## LOC_Os03g06200 – Phosphoserine aminotransferase in Oryza sativa

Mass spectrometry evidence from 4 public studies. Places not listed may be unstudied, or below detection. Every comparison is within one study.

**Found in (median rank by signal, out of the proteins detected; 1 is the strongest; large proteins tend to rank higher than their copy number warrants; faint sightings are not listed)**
leaf (Oryza sativa with Magnaporthe oryzae); #92 of 2300 (1 study)
shoot (Oryza sativa with Rhizoctonia solani); #500 of 4300 (1 study)
shoot; #540 of 4300 (1 study)
leaf (Oryza sativa with Schizotetranychus oryzae); #320 of 510 (1 study)
anther; #960 of 1700 (1 study)

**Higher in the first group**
leaves of greenhouse-grown Oryza sativa cv. Nipponbare plants; Schizotetranychus oryzae infestation vs control: 2.1× (n=3)